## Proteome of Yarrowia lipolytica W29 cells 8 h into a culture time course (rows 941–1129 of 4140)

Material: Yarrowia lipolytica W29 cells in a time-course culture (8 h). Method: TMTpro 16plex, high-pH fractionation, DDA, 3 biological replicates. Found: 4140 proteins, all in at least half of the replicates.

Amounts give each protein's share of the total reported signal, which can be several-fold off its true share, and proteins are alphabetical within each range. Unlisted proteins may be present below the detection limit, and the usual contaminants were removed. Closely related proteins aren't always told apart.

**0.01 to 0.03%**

| id | description |
| --- | --- |
| ATP20 | Note:Similar to ATP20 ATP synthase subunit g, mitochondrial (Yarrowia lipolytica (strain CLIB 122 / E 150)) |
| BNA1 | Note:Similar to BNA1 3-hydroxyanthranilate 3,4-dioxygenase (Yarrowia lipolytica (strain CLIB 122 / E 150)) |
| BNA5 | Note:Similar to BNA5 Kynureninase (Yarrowia lipolytica (strain CLIB 122 / E 150)) |
| CAP2 | Note:Similar to CAP2 F-actin-capping protein subunit beta (Yarrowia lipolytica (strain CLIB 122 / E 150)) |
| DBP3 | Note:Similar to DBP3 ATP-dependent RNA helicase DBP3 (Yarrowia lipolytica (strain CLIB 122 / E 150)) |
| DBP5 | Note:Similar to DBP5 ATP-dependent RNA helicase DBP5 (Yarrowia lipolytica (strain CLIB 122 / E 150)) |
| HAS1 | Note:Similar to HAS1 ATP-dependent RNA helicase HAS1 (Yarrowia lipolytica (strain CLIB 122 / E 150)) |
| HHT1 | Note:Similar to HHT1 Histone H3 (Yarrowia lipolytica (strain CLIB 122 / E 150)) |
| INT6 | Note:Similar to INT6 Eukaryotic translation initiation factor 3 subunit E (Yarrowia lipolytica (strain CLIB 122 / E 150)) |
| ISU1 | Note:Similar to ISU1 Iron sulfur cluster assembly protein 1, mitochondrial (Yarrowia lipolytica (strain CLIB 122 / E 150)) |
| NOP7 | Note:Similar to NOP7 Pescadillo homolog (Yarrowia lipolytica (strain CLIB 122 / E 150)) |
| PAM16 | Note:Similar to PAM16 Mitochondrial import inner membrane translocase subunit TIM16 (Yarrowia lipolytica (strain CLIB 122 / E 150)) |
| RKI1 | Note:Similar to RKI1 Ribose-5-phosphate isomerase (Yarrowia lipolytica (strain CLIB 122 / E 150)) |
| SEC22 | Note:Similar to SEC22 Protein transport protein SEC22 (Yarrowia lipolytica (strain CLIB 122 / E 150)) |
| SEC24 | Note:Similar to SEC24 Protein transport protein SEC24 (Yarrowia lipolytica (strain CLIB 122 / E 150)) |
| SEC62 | Note:Similar to SEC62 Translocation protein SEC62 (Yarrowia lipolytica (strain CLIB 122 / E 150)) |
| SEC65 | Note:Similar to SEC65 Signal recognition particle SEC65 subunit (Yarrowia lipolytica (strain CLIB 122 / E 150)) |
| SFH5 | Note:Similar to SFH5 Phosphatidylinositol transfer protein SFH5 (Yarrowia lipolytica (strain CLIB 122 / E 150)) |
| TIM9 | Note:Similar to TIM9 Mitochondrial import inner membrane translocase subunit TIM9 (Yarrowia lipolytica (strain CLIB 122 / E 150)) |
| YALI_ATCC20460_A000100.1 | Note:Similar to RBG1 Ribosome-interacting GTPase 1 (Saccharomyces cerevisiae (strain ATCC 204508 / S288c)) |
| YALI_ATCC20460_A000230.1 | Note:Similar to psm3 Structural maintenance of chromosomes protein 3 (Schizosaccharomyces pombe (strain 972 / ATCC 24843)) |
| YALI_ATCC20460_A001300.1 | Note:Similar to NOP13 Nucleolar protein 13 (Saccharomyces cerevisiae (strain ATCC 204508 / S288c)) |
| YALI_ATCC20460_A002160.1 | Note:Similar to SLA1 Actin cytoskeleton-regulatory complex protein SLA1 (Yarrowia lipolytica (strain CLIB 122 / E 150)) |
| YALI_ATCC20460_A002230.1 | Note:Similar to RDI1 Rho GDP-dissociation inhibitor (Saccharomyces cerevisiae (strain ATCC 204508 / S288c)) |
| YALI_ATCC20460_A003010.1 | Note:Similar to TAP42 Type 2A phosphatase-associated protein 42 (Saccharomyces cerevisiae (strain ATCC 204508 / S288c)) |
| YALI_ATCC20460_A006620.1 | Note:Similar to nup44 Nucleoporin nup44 (Schizosaccharomyces pombe (strain 972 / ATCC 24843)) |
| YALI_ATCC20460_A006840.1 | Note:Similar to ENP2 Ribosome biogenesis protein ENP2 (Saccharomyces cerevisiae (strain ATCC 204508 / S288c)) |
| YALI_ATCC20460_A006940.1 | Note:Similar to HSA1 Heat shock protein 70 1 (Pichia angusta) |
| YALI_ATCC20460_B000340.1 | Note:Protein of unknown function |
| YALI_ATCC20460_B000960.1 | Note:Protein of unknown function |
| YALI_ATCC20460_B001060.1 | Note:Similar to NSP1 Nucleoporin NSP1 (Chaetomium thermophilum (strain DSM 1495 / CBS 144.50 / IMI 039719)) |
| YALI_ATCC20460_B001580.1 | Note:Similar to YPL225W Protein PBDC1 homolog (Saccharomyces cerevisiae (strain ATCC 204508 / S288c)) |
| YALI_ATCC20460_B002020.1 | Note:Similar to ARB_02390 Probable glutamate carboxypeptidase ARB_02390 (Arthroderma benhamiae (strain ATCC MYA-4681 / CBS 112371)) |
| YALI_ATCC20460_B002050.1 | Note:Protein of unknown function |
| YALI_ATCC20460_B002670.1 | Note:Similar to PST2 Protoplast secreted protein 2 (Saccharomyces cerevisiae (strain ATCC 204508 / S288c)) |
| YALI_ATCC20460_B003430.1 | Note:Similar to RIB3 3,4-dihydroxy-2-butanone 4-phosphate synthase (Candida albicans (strain SC5314 / ATCC MYA-2876)) |
| YALI_ATCC20460_B003800.1 | Note:Similar to Ppp1r3c Protein phosphatase 1 regulatory subunit 3C (Mus musculus) |
| YALI_ATCC20460_B004040.1 | Note:Similar to NAM9 Small ribosomal subunit protein uS4m (Saccharomyces cerevisiae (strain ATCC 204508 / S288c)) |
| YALI_ATCC20460_B004160.1 | Note:Similar to SSO1 Protein SSO1 (Saccharomyces cerevisiae (strain ATCC 204508 / S288c)) |
| YALI_ATCC20460_B004560.1 | Note:Similar to SPCC126.12 Protein NIF3 homolog (Schizosaccharomyces pombe (strain 972 / ATCC 24843)) |
| YALI_ATCC20460_B004730.1 | Note:Similar to MTD1 Methylenetetrahydrofolate dehydrogenase |
| YALI_ATCC20460_B004860.1 | Note:Similar to ucp7 UBA domain-containing protein 7 (Schizosaccharomyces pombe (strain 972 / ATCC 24843)) |
| YALI_ATCC20460_B005650.1 | Note:Similar to sds22 Protein phosphatase 1 regulatory subunit SDS22 (Schizosaccharomyces pombe (strain 972 / ATCC 24843)) |
| YALI_ATCC20460_B006250.1 | Note:Similar to PRP43 Pre-mRNA-splicing factor ATP-dependent RNA helicase PRP43 (Saccharomyces cerevisiae (strain ATCC 204508 / S288c)) |
| YALI_ATCC20460_B006880.1 | Note:Protein of unknown function |
| YALI_ATCC20460_B007510.1 | Note:Similar to SFM1 Protein arginine N-methyltransferase SFM1 (Saccharomyces cerevisiae (strain ATCC 204508 / S288c)) |
| YALI_ATCC20460_B008260.1 | Note:Similar to SPBC902.04 Uncharacterized RNA-binding protein C902.04 (Schizosaccharomyces pombe (strain 972 / ATCC 24843)) |
| YALI_ATCC20460_B008440.1 | Note:Similar to SAP1 Protein SAP1 (Saccharomyces cerevisiae (strain ATCC 204508 / S288c)) |
| YALI_ATCC20460_B008680.1 | Note:Similar to APL4 AP-1 complex subunit gamma-1 (Mycosarcoma maydis) |
| YALI_ATCC20460_B008840.1 | Note:Similar to GOR1 Glyoxylate reductase 1 (Saccharomyces cerevisiae (strain ATCC 204508 / S288c)) |
| YALI_ATCC20460_B009140.1 | Note:Similar to DCK1 DOCK-like protein 1 (Saccharomyces cerevisiae (strain ATCC 204508 / S288c)) |
| YALI_ATCC20460_B009190.1 | Note:Similar to RSM19 Small ribosomal subunit protein uS19m (Saccharomyces cerevisiae (strain ATCC 204508 / S288c)) |
| YALI_ATCC20460_B009350.1 | Note:Similar to FAP7 Adenylate kinase isoenzyme 6 homolog FAP7 (Saccharomyces cerevisiae (strain ATCC 204508 / S288c)) |
| YALI_ATCC20460_C000110.1 | Note:Similar to YJR096W Uncharacterized oxidoreductase YJR096W (Saccharomyces cerevisiae (strain ATCC 204508 / S288c)) |
| YALI_ATCC20460_C000220.1 | Note:Similar to UBC13 Ubiquitin-conjugating enzyme E2 13 (Saccharomyces cerevisiae (strain ATCC 204508 / S288c)) |
| YALI_ATCC20460_C000700.1 | Note:Similar to HEM12 Uroporphyrinogen decarboxylase (Saccharomyces cerevisiae (strain ATCC 204508 / S288c)) |
| YALI_ATCC20460_C001710.1 | Note:Protein of unknown function |
| YALI_ATCC20460_C002100.1 | Note:Similar to lsb5 Protein lsb5 (Schizosaccharomyces pombe (strain 972 / ATCC 24843)) |
| YALI_ATCC20460_C002520.1 | Note:Similar to ecdD Major facilitator-type transporter ecdD (Aspergillus rugulosus) |
| YALI_ATCC20460_C002530.1 | Note:Similar to DLD2 D-2-hydroxyglutarate--pyruvate transhydrogenase DLD2 (Saccharomyces cerevisiae (strain ATCC 204508 / S288c)) |
| YALI_ATCC20460_C002970.1 | Note:Similar to SUI1 Eukaryotic translation initiation factor eIF-1 (Saccharomyces cerevisiae (strain ATCC 204508 / S288c)) |
| YALI_ATCC20460_C004160.1 | Note:Similar to did2 Vacuolar protein-sorting-associated protein 46 (Schizosaccharomyces pombe (strain 972 / ATCC 24843)) |
| YALI_ATCC20460_C004700.1 | Note:Similar to BZZ1 Protein BZZ1 (Saccharomyces cerevisiae (strain ATCC 204508 / S288c)) |
| YALI_ATCC20460_C004740.1 | Note:Similar to NHP6 Non-histone chromosomal protein 6 (Yarrowia lipolytica (strain CLIB 122 / E 150)) |
| YALI_ATCC20460_C005070.1 | Note:Similar to SPAC977.14c Putative aryl-alcohol dehydrogenase C977.14c (Schizosaccharomyces pombe (strain 972 / ATCC 24843)) |
| YALI_ATCC20460_C005170.1 | Note:Similar to CYC3 Holocytochrome-c synthase (Candida albicans (strain WO-1)) |
| YALI_ATCC20460_C005210.1 | Note:Similar to GAL1 Galactokinase (Kluyveromyces lactis (strain ATCC 8585 / CBS 2359 / DSM 70799 / NBRC 1267 / NRRL Y-1140 / WM37)) |
| YALI_ATCC20460_C005370.1 | Note:Protein of unknown function |
| YALI_ATCC20460_C005420.1 | Note:Similar to SPBC660.15 Uncharacterized RNA-binding protein C660.15 (Schizosaccharomyces pombe (strain 972 / ATCC 24843)) |
| YALI_ATCC20460_C006150.1 | Note:Similar to PFD1 Prefoldin subunit 1 (Saccharomyces cerevisiae (strain ATCC 204508 / S288c)) |
| YALI_ATCC20460_C006330.1 | Note:Similar to GUK1 Guanylate kinase (Saccharomyces cerevisiae (strain ATCC 204508 / S288c)) |
| YALI_ATCC20460_C007220.1 | Note:Similar to ARB_05732-2 Cysteine desulfurase, mitochondrial (Arthroderma benhamiae (strain ATCC MYA-4681 / CBS 112371)) |
| YALI_ATCC20460_C007970.1 | Note:Similar to pmp20 Peroxisomal membrane associated protein 20 (Schizosaccharomyces pombe (strain 972 / ATCC 24843)) |
| YALI_ATCC20460_C008320.1 | Note:Similar to YALI0C21890g Eukaryotic translation initiation factor 3 subunit M (Yarrowia lipolytica (strain CLIB 122 / E 150)) |
| YALI_ATCC20460_C008900.1 | Note:Similar to PMT2 Dolichyl-phosphate-mannose--protein mannosyltransferase 2 (Candida albicans (strain SC5314 / ATCC MYA-2876)) |
| YALI_ATCC20460_D000160.1 | Note:Similar to wos2 Protein wos2 (Schizosaccharomyces pombe (strain 972 / ATCC 24843)) |
| YALI_ATCC20460_D000220.1 | Note:Similar to VMA8 V-type proton ATPase subunit D (Saccharomyces cerevisiae (strain ATCC 204508 / S288c)) |
| YALI_ATCC20460_D000460.1 | Note:Similar to STL1 Sugar transporter STL1 (Saccharomyces cerevisiae (strain ATCC 204508 / S288c)) |
| YALI_ATCC20460_D000770.1 | Note:Similar to YIR035C Uncharacterized oxidoreductase YIR035C (Saccharomyces cerevisiae (strain ATCC 204508 / S288c)) |
| YALI_ATCC20460_D001180.1 | Note:Similar to MIC19 MICOS complex subunit MIC19 (Saccharomyces cerevisiae (strain ATCC 204508 / S288c)) |
| YALI_ATCC20460_D001470.1 |  |
| YALI_ATCC20460_D001490.1 | Note:Similar to RPN10 26S proteasome regulatory subunit RPN10 (Saccharomyces cerevisiae (strain ATCC 204508 / S288c)) |
| YALI_ATCC20460_D001810.1 | Note:Similar to SPAC17C9.06 SAM50-like protein SPAC17C9.06 (Schizosaccharomyces pombe (strain 972 / ATCC 24843)) |
| YALI_ATCC20460_D002240.1 | Note:Similar to vid27 Vacuolar import and degradation protein 27 (Schizosaccharomyces pombe (strain 972 / ATCC 24843)) |
| YALI_ATCC20460_D002610.1 | Note:Similar to PRE7 Proteasome subunit beta type-6 (Saccharomyces cerevisiae (strain ATCC 204508 / S288c)) |
| YALI_ATCC20460_D002640.1 | Note:Similar to SPAC227.10 Probable prefoldin subunit 2 (Schizosaccharomyces pombe (strain 972 / ATCC 24843)) |
| YALI_ATCC20460_D002870.1 | Note:Similar to YMR099C Glucose-6-phosphate 1-epimerase (Saccharomyces cerevisiae (strain ATCC 204508 / S288c)) |
| YALI_ATCC20460_D002920.1 | Note:Protein of unknown function |
| YALI_ATCC20460_D003330.1 | Note:Similar to ypt-1 GTP-binding protein ypt1 (Neurospora crassa (strain ATCC 24698 / 74-OR23-1A / CBS 708.71 / DSM 1257 / FGSC 987)) |
| YALI_ATCC20460_D003350.1 | Note:Similar to PLB3 Lysophospholipase 3 (Candida albicans) |
| YALI_ATCC20460_D003530.1 | Note:Protein of unknown function |
| YALI_ATCC20460_D003640.1 | Note:Similar to ssp1 Serine/threonine-protein kinase ssp1 (Schizosaccharomyces pombe (strain 972 / ATCC 24843)) |
| YALI_ATCC20460_D003700.1 | Note:Similar to NUP53 Nucleoporin NUP53 (Saccharomyces cerevisiae (strain ATCC 204508 / S288c)) |
| YALI_ATCC20460_D004660.1 | Note:Similar to SNOG_04206 ATP-dependent (S)-NAD(P)H-hydrate dehydratase (Phaeosphaeria nodorum (strain SN15 / ATCC MYA-4574 / FGSC 10173)) |
| YALI_ATCC20460_D004840.1 | Note:Similar to HOM3 Aspartokinase (Candida albicans (strain SC5314 / ATCC MYA-2876)) |
| YALI_ATCC20460_D004980.1 | Note:Protein of unknown function |
| YALI_ATCC20460_D005160.1 | Note:Similar to UFD2 E4 ubiquitin-protein ligase UFD2 (Saccharomyces cerevisiae (strain ATCC 204508 / S288c)) |
| YALI_ATCC20460_D005190.1 | Note:Similar to CUL1 Cullin-1 (Homo sapiens) |
| YALI_ATCC20460_D005440.1 | Note:Similar to PLP2 Phosducin-like protein 2 (Saccharomyces cerevisiae (strain ATCC 204508 / S288c)) |
| YALI_ATCC20460_D005870.1 | Note:Similar to edc3 Enhancer of mRNA-decapping protein 3 (Schizosaccharomyces pombe (strain 972 / ATCC 24843)) |
| YALI_ATCC20460_D006030.1 | Note:Similar to SPAC4H3.09 Putative acyl carrier protein, mitochondrial (Schizosaccharomyces pombe (strain 972 / ATCC 24843)) |
| YALI_ATCC20460_D006560.1 | Note:Similar to ubp15 Ubiquitin carboxyl-terminal hydrolase 15 (Schizosaccharomyces pombe (strain 972 / ATCC 24843)) |
| YALI_ATCC20460_D006620.1 | Note:Protein of unknown function |
| YALI_ATCC20460_D006910.1 | Note:Similar to fma1 Methionine aminopeptidase 1 (Schizosaccharomyces pombe (strain 972 / ATCC 24843)) |
| YALI_ATCC20460_D007400.1 | Note:Similar to MRPL3 Large ribosomal subunit protein mL44 (Saccharomyces cerevisiae (strain ATCC 204508 / S288c)) |
| YALI_ATCC20460_D007500.1 | Note:Similar to ATG26 Sterol 3-beta-glucosyltransferase (Yarrowia lipolytica (strain CLIB 122 / E 150)) |
| YALI_ATCC20460_D007620.1 | Note:Similar to MIC10 MICOS complex subunit MIC10 (Eremothecium gossypii (strain ATCC 10895 / CBS 109.51 / FGSC 9923 / NRRL Y-1056)) |
| YALI_ATCC20460_D007720.1 | Note:Similar to URA9 Dihydroorotate dehydrogenase (quinone), mitochondrial (Candida albicans (strain SC5314 / ATCC MYA-2876)) |
| YALI_ATCC20460_D008360.1 | Note:Similar to SVL3 Styryl dye vacuolar localization protein 3 (Saccharomyces cerevisiae (strain ATCC 204508 / S288c)) |
| YALI_ATCC20460_D008480.1 | Note:Similar to RSC2 Chromatin structure-remodeling complex subunit RSC2 (Saccharomyces cerevisiae (strain ATCC 204508 / S288c)) |
| YALI_ATCC20460_D008920.1 | Note:Protein of unknown function |
| YALI_ATCC20460_D009410.1 | Note:Protein of unknown function |
| YALI_ATCC20460_D009510.1 | Note:Similar to APE2 Aminopeptidase 2 (Candida albicans (strain SC5314 / ATCC MYA-2876)) |
| YALI_ATCC20460_D009960.1 | Note:Similar to tif451 Eukaryotic translation initiation factor 4E-1 (Schizosaccharomyces pombe (strain 972 / ATCC 24843)) |
| YALI_ATCC20460_D010370.1 | Note:Similar to morA 4-methyl-2-oxopentanoate reductase A (Aspergillus oryzae (strain ATCC 42149 / RIB 40)) |
| YALI_ATCC20460_D010400.1 | Note:Similar to ssr3 SWI/SNF and RSC complexes subunit ssr3 (Schizosaccharomyces pombe (strain 972 / ATCC 24843)) |
| YALI_ATCC20460_D010900.1 | Note:Similar to ENT2 Epsin-2 (Saccharomyces cerevisiae (strain ATCC 204508 / S288c)) |
| YALI_ATCC20460_D010990.1 | Note:Similar to pom152 Nucleoporin pom152 (Schizosaccharomyces pombe (strain 972 / ATCC 24843)) |
| YALI_ATCC20460_E000530.1 | Note:Similar to NMT1 Glycylpeptide N-tetradecanoyltransferase (Yarrowia lipolytica (strain CLIB 122 / E 150)) |
| YALI_ATCC20460_E000540.1 | Note:Similar to PWP1 Periodic tryptophan protein 1 (Saccharomyces cerevisiae (strain ATCC 204508 / S288c)) |
| YALI_ATCC20460_E000620.1 | Note:Protein of unknown function |
| YALI_ATCC20460_E001150.1 | Note:Similar to prtp Thioredoxin domain-containing protein 5 homolog (Drosophila melanogaster) |
| YALI_ATCC20460_E001640.1 | Note:Similar to DIS3 Exosome complex exonuclease DIS3 (Saccharomyces cerevisiae (strain ATCC 204508 / S288c)) |
| YALI_ATCC20460_E002170.1 | Note:Similar to HMG1 3-hydroxy-3-methylglutaryl-coenzyme A reductase 1 (Candida albicans (strain SC5314 / ATCC MYA-2876)) |
| YALI_ATCC20460_E002500.1 | Note:Similar to NDB3 External alternative NAD(P)H-ubiquinone oxidoreductase B3, mitochondrial (Arabidopsis thaliana) |
| YALI_ATCC20460_E002640.1 | Note:Similar to PMT4 Dolichyl-phosphate-mannose--protein mannosyltransferase 4 (Candida albicans (strain SC5314 / ATCC MYA-2876)) |
| YALI_ATCC20460_E003180.1 | Note:Similar to hac1 2-hydroxyacyl-CoA lyase (Schizosaccharomyces pombe (strain 972 / ATCC 24843)) |
| YALI_ATCC20460_E003330.1 | Note:Similar to EO 2-methylene-furan-3-one reductase (Solanum lycopersicum) |
| YALI_ATCC20460_E003470.1 | Note:Similar to hapE 4-hydroxyacetophenone monooxygenase (Pseudomonas fluorescens) |
| YALI_ATCC20460_E003850.1 | Note:Similar to tfs1 Transcription elongation factor S-II (Schizosaccharomyces pombe (strain 972 / ATCC 24843)) |
| YALI_ATCC20460_E004550.1 | Note:Similar to YRB2 Ran-specific GTPase-activating protein 2 (Saccharomyces cerevisiae (strain ATCC 204508 / S288c)) |
| YALI_ATCC20460_E004800.1 | Note:Protein of unknown function |
| YALI_ATCC20460_E005500.1 | Note:Similar to mpd2 GYF domain-containing protein mpd2 (Schizosaccharomyces pombe (strain 972 / ATCC 24843)) |
| YALI_ATCC20460_E005870.1 | Note:Similar to MRPS18 Small ribosomal subunit protein uS11m (Saccharomyces cerevisiae (strain ATCC 204508 / S288c)) |
| YALI_ATCC20460_E005920.1 | Note:Similar to YBT1 ATP-dependent bile acid permease (Saccharomyces cerevisiae (strain ATCC 204508 / S288c)) |
| YALI_ATCC20460_E006090.1 | Note:Similar to TRP2 Anthranilate synthase component 1 (Saccharomyces cerevisiae (strain ATCC 204508 / S288c)) |
| YALI_ATCC20460_E006110.1 | Note:Similar to ptcB Protein phosphatase 2C homolog 2 (Aspergillus fumigatus (strain ATCC MYA-4609 / CBS 101355 / FGSC A1100 / Af293)) |
| YALI_ATCC20460_E007150.1 | Note:Similar to Vps35 Vacuolar protein sorting-associated protein 35 (Mus musculus) |
| YALI_ATCC20460_E007180.1 | Note:Similar to ARO7 Chorismate mutase (Pichia angusta) |
| YALI_ATCC20460_E007810.1 | Note:Similar to SLC1 1-acyl-sn-glycerol-3-phosphate acyltransferase (Saccharomyces cerevisiae (strain ATCC 204508 / S288c)) |
| YALI_ATCC20460_E009140.1 | Note:Similar to opsB Probable aspartic-type endopeptidase opsB (Aspergillus oryzae (strain ATCC 42149 / RIB 40)) |
| YALI_ATCC20460_E009560.1 | Note:Similar to rae1 Poly(A)+ RNA export protein (Schizosaccharomyces pombe (strain 972 / ATCC 24843)) |
| YALI_ATCC20460_E010160.1 | Note:Similar to ARB_05253 Probable extracellular glycosidase ARB_05253 (Arthroderma benhamiae (strain ATCC MYA-4681 / CBS 112371)) |
| YALI_ATCC20460_E010840.1 | Note:Similar to cki2 Casein kinase I homolog 2 (Schizosaccharomyces pombe (strain 972 / ATCC 24843)) |
| YALI_ATCC20460_E011210.1 | Note:Similar to cmkA Calcium/calmodulin-dependent protein kinase cmkA (Emericella nidulans (strain FGSC A4 / ATCC 38163 / CBS 112.46 / NRRL 194 / M139)) |
| YALI_ATCC20460_E011850.1 | Note:Protein of unknown function |
| YALI_ATCC20460_E012240.1 | Note:Similar to HEM13 Oxygen-dependent coproporphyrinogen-III oxidase (Saccharomyces cerevisiae (strain ATCC 204508 / S288c)) |
| YALI_ATCC20460_E013280.1 | Note:Similar to PBRM1 Protein polybromo-1 (Gallus gallus) |
| YALI_ATCC20460_E013810.1 | Note:Protein of unknown function |
| YALI_ATCC20460_E014120.1 | Note:Similar to YBR056W Uncharacterized glycosyl hydrolase YBR056W (Saccharomyces cerevisiae (strain ATCC 204508 / S288c)) |
| YALI_ATCC20460_F000100.1 | Note:Similar to SKI3 Superkiller protein 3 (Saccharomyces cerevisiae (strain ATCC 204508 / S288c)) |
| YALI_ATCC20460_F000830.1 | Note:Similar to SKT5 Chitin synthase regulator SKT5 (Saccharomyces cerevisiae (strain ATCC 204508 / S288c)) |
| YALI_ATCC20460_F001410.1 | Note:Similar to CDC55 Protein phosphatase PP2A regulatory subunit B (Candida tropicalis) |
| YALI_ATCC20460_F001440.1 | Note:Similar to RPC53 DNA-directed RNA polymerase III subunit RPC4 (Saccharomyces cerevisiae (strain ATCC 204508 / S288c)) |
| YALI_ATCC20460_F002020.1 | Note:Protein of unknown function |
| YALI_ATCC20460_F002200.1 | Note:Similar to RPO26 DNA-directed RNA polymerases I, II, and III subunit RPABC2 (Saccharomyces cerevisiae (strain ATCC 204508 / S288c)) |
| YALI_ATCC20460_F002520.1 | Note:Similar to CRP1 Cruciform DNA-recognizing protein 1 (Saccharomyces cerevisiae (strain RM11-1a)) |
| YALI_ATCC20460_F003240.1 | Note:Similar to PRE10 Probable proteasome subunit alpha type-7 (Saccharomyces cerevisiae (strain ATCC 204508 / S288c)) |
| YALI_ATCC20460_F003590.1 | Note:Similar to hhp1 Casein kinase I homolog hhp1 (Schizosaccharomyces pombe (strain 972 / ATCC 24843)) |
| YALI_ATCC20460_F004670.1 | Note:Protein of unknown function |
| YALI_ATCC20460_F004680.1 | Note:Protein of unknown function |
| YALI_ATCC20460_F005670.1 | Note:Similar to THR1 Homoserine kinase (Saccharomyces cerevisiae (strain ATCC 204508 / S288c)) |
| YALI_ATCC20460_F006280.1 | Note:Similar to SPAC6G10.09 Probable mannosyl-oligosaccharide glucosidase (Schizosaccharomyces pombe (strain 972 / ATCC 24843)) |
| YALI_ATCC20460_F006360.1 | Note:Similar to SPAC20G4.05c Protein adenylyltransferase SelO, mitochondrial (Schizosaccharomyces pombe (strain 972 / ATCC 24843)) |
| YALI_ATCC20460_F006440.1 | Note:Similar to ARP2 Actin-related protein 2 (Saccharomyces cerevisiae (strain ATCC 204508 / S288c)) |
| YALI_ATCC20460_F006620.1 | Note:Similar to mdm28 LETM1 domain-containing protein mdm28, mitochondrial (Schizosaccharomyces pombe (strain 972 / ATCC 24843)) |
| YALI_ATCC20460_F006870.1 | Note:Similar to CPS1 Carboxypeptidase S (Saccharomyces cerevisiae (strain ATCC 204508 / S288c)) |
| YALI_ATCC20460_F007140.1 | Note:Protein of unknown function |
| YALI_ATCC20460_F007540.1 | Note:Similar to GYP5 GTPase-activating protein GYP5 (Eremothecium gossypii (strain ATCC 10895 / CBS 109.51 / FGSC 9923 / NRRL Y-1056)) |
| YALI_ATCC20460_F007620.1 | Note:Similar to HMO1 High mobility group protein 1 (Saccharomyces cerevisiae (strain ATCC 204508 / S288c)) |
| YALI_ATCC20460_F007780.1 | Note:Similar to KHD4 K homology domain-containing protein 4 (Mycosarcoma maydis) |
| YALI_ATCC20460_F007950.1 | Note:Similar to Glycolipid transfer protein (Aureobasidium melanogenum) |
| YALI_ATCC20460_F008010.1 | Note:Similar to SEC26 Coatomer subunit beta (Saccharomyces cerevisiae (strain ATCC 204508 / S288c)) |
| YALI_ATCC20460_F008250.1 | Note:Similar to YPT7 Ypt/Rab-type GTPase ypt7 (Pyricularia oryzae (strain 70-15 / ATCC MYA-4617 / FGSC 8958)) |
| YALI_ATCC20460_F008930.1 | Note:Similar to TIF11 Eukaryotic translation initiation factor 1A (Saccharomyces cerevisiae (strain ATCC 204508 / S288c)) |
| YALI_ATCC20460_F009640.1 | Note:Similar to URA4 Dihydroorotase (Saccharomyces cerevisiae (strain ATCC 204508 / S288c)) |
| YALI_ATCC20460_F009920.1 | Note:Similar to tum1 Probable 3-mercaptopyruvate sulfurtransferase (Schizosaccharomyces pombe (strain 972 / ATCC 24843)) |
| YALI_ATCC20460_F010170.1 | Note:Protein of unknown function |
| YALI_ATCC20460_F010260.1 | Note:Similar to rcf2 Respiratory supercomplex factor 2 homolog C1565.01 (Schizosaccharomyces pombe (strain 972 / ATCC 24843)) |
| YALI_ATCC20460_F010650.1 | Note:Similar to RPS22A Small ribosomal subunit protein uS8A (Saccharomyces cerevisiae (strain ATCC 204508 / S288c)) |
| YALI_ATCC20460_F010950.1 | Note:Similar to YSA1 ADP-ribose pyrophosphatase (Saccharomyces cerevisiae (strain ATCC 204508 / S288c)) |
| YALI_ATCC20460_F011140.1 | Note:Similar to Rnaseh1 Ribonuclease H1 (Mus musculus) |
| YALI_ATCC20460_F012260.1 | Note:Protein of unknown function |
| YALI_ATCC20460_F012540.1 |  |
| YALI_ATCC20460_F012800.1 | Note:Protein of unknown function |
| YALI_ATCC20460_F012910.1 | Note:Similar to VPH1 V-type proton ATPase subunit a, vacuolar isoform (Saccharomyces cerevisiae (strain ATCC 204508 / S288c)) |
| YALI_ATCC20460_F012980.1 | Note:Similar to FUR1 Uracil phosphoribosyltransferase (Saccharomyces cerevisiae (strain ATCC 204508 / S288c)) |
| YALI_ATCC20460_F013140.1 | Note:Similar to NMA111 Pro-apoptotic serine protease NMA111 (Yarrowia lipolytica (strain CLIB 122 / E 150)) |
| YKT6 | Note:Similar to YKT6 Synaptobrevin homolog YKT6 (Yarrowia lipolytica (strain CLIB 122 / E 150)) |